# FAM120B (Family with sequence similarity 120B) in Gallus gallus

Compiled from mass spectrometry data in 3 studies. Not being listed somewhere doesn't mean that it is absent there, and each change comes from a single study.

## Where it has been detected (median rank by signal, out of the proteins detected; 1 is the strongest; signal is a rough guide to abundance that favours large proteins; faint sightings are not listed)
brain — #2300 of 6300 (1 study)
bursa of Fabricius (Gallus gallus with Reticuloendotheliosis virus) — #3200 of 5600 (1 study)

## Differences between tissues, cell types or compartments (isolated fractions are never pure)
migrasomes (collagen) vs cell body — Gallus gallus embryo cells — 1.8× lower (n=3)
migrasomes (trypsin) vs cell body — Gallus gallus embryo cells — 2.4× lower (n=2)